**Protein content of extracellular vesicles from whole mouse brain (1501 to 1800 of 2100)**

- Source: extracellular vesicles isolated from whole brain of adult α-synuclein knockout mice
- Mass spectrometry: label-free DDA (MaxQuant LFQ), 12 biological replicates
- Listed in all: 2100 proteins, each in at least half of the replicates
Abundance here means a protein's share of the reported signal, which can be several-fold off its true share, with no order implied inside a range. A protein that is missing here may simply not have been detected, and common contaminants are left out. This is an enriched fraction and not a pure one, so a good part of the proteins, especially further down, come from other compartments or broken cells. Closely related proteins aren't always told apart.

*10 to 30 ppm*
- Abca5
- Acadm
- Acox1
- Actn4
- Actr10
- Actr1b
- Adcy1
- Adcy2
- Adgrg1
- Adgrl2
- Adh1
- Adissp
- Agap2
- Ak3
- Ak5
- Akr1e2
- Aldh3b1
- Amacr
- Amigo1
- Ank1
- Anks1b
- Apex1
- Arc
- Arcn1
- Arfgap1
- Arhgap44
- Arhgef2
- Arhgef7
- Arl6ip1
- Asap1
- Asl
- Astn2
- Atcay
- Atg9a
- Atp6v1g1
- Atp8a2
- B3glct
- B4gat1
- Bles03
- Blvrb
- Bmpr2
- Brsk1
- Bzw1
- C1ql3/C1ql2
- Cacnb3
- Cacnb4
- Capza1
- Cars1
- Chga
- Chm
- Cisd1
- Cisd2
- Clgn
- Clybl
- Cmbl
- Cmpk2
- Copb2
- Cpne1
- Cr1l
- Crip2
- Cryl1
- Cryzl1
- Csde1
- Cttn
- Dbn1
- Dcc
- Dcps
- Ddx6
- Decr1
- Dner
- Dync1i1
- Dync1i2
- Dync1li2
- Eci1
- Efr3a
- Ehd1
- Eif2s1
- Eif3a
- Eif3c
- Eif4b
- Eif4e
- Eif5
- Eipr1
- Eml1
- Enoph1
- Entpd3
- Entpd6
- Ephb3
- Erlin1
- Exoc5
- Exoc8
- Fahd2a
- Faim2
- Fam98b
- Farsb
- Fhl1
- Fis1
- Fmnl2
- Fn3krp
- Fsd1
- Fus
- Fut9
- Fyn
- Gabarapl2
- Gabra4
- Gabrd
- Gart
- Gdap1l1
- Gdpd5
- Git1
- Gk
- Gmppb
- Gng12
- Gng4
- Gnmt
- GOLGA7B
- Gpr180
- Gprc5b
- Gpx1
- Gsk3a
- Gss
- Hadha
- Hcn1
- Hdgfl3
- Hectd4
- Hgs
- Hhatl
- Hibch
- Hnrnpa3
- Hnrnpu
- Homer1
- Hs2st1
- Hsd17b12
- Htt
- Idi1
- Il1rapl1
- Ildr2
- Insr
- Islr2
- Itgam
- Jam3
- Kbtbd11
- Kcna4
- Kcna6
- Kcnc3
- Kcnip2
- Kcnj3
- Kit
- Klc2
- Kpna3
- Kpna6/Kpna1
- Lactb
- Lasp1
- Llgl1
- Lonp1
- Lrpprc
- Lrrc47
- Lrrc4c
- Lrrc73
- Lrrtm1
- Macrod2
- Man1b1
- Maoa
- Mark1
- Mcu
- Mff
- Mfge8
- Mgrn1
- Minpp1
- Mlc1
- Mpc2
- Mtch1
- Mtmr9
- Nampt
- Ndufa9
- Ndufb8
- Ndufb9
- Necab2
- Nell2
- Nif3l1
- Nmt1
- Nos1
- Npm1
- Nrp1
- Nudt2
- Numbl
- Oga
- Ogt
- Os9
- Osbp
- P4ha1
- Pa2g4
- Pcca
- Pcdhgc5
- Pfas
- Pfdn1
- Pfdn5
- Pgls
- Pigg
- Plcd1
- Plpbp
- Plppr3
- Plxnd1
- Pnp
- Pofut2
- Ppm1f
- Ppm1h
- Ppp6c
- Prkag2
- Prkar1b
- Prkcd
- Prps2
- Prune1
- Prxl2b
- Psmc4
- Psmc5
- Psmd14
- Psmd4
- Psme1
- Psph
- Ptdss2
- Ptprt
- Rab15
- Rab1b
- Rab31
- Rab3b
- Rab3gap2
- Rab8a
- Rab8b
- Rac3
- Rack1
- Ralb
- Rapgef2
- Rasal1
- Relch
- Rgs14
- Ric8a
- Rpl18
- Rpl8
- Rps18
- Rps2
- Rps8
- Rps9
- Rraga/Rragb
- Rragc/Rragd
- RTRAF
- Ryr2
- S100a1
- Sar1a
- Sbf1
- Scarb2
- Scn1a
- Sdf2l1
- Sec22b
- Selenom
- Serpine2
- Sgsm1
- Sgtb
- Sh3bgrl3
- Slc33a1
- Slc38a1
- Slc39a6
- Slc4a3
- Slc4a8
- Slc6a3
- Slc9a1
- Smap1
- Smpdl3b
- Snx5
- Sparc
- Srgap3
- St8sia3
- Stk32c
- Suclg2
- Suox
- Syt12
- Tardbp
- Timm9
- Tmed3
- Tmed5
- Tmem121b
- Tmem132b
- Tpbg
- Trappc3
- Tsg101
- Tuba8
- Txndc17
- Uba2
- Uba5
- Ubxn6
- Ufc1
- Utrn
- Vkorc1l1
- Vps13c
- Vps26a
- Vps51
- Vps53
- Vta1
- Wls
- Xxylt1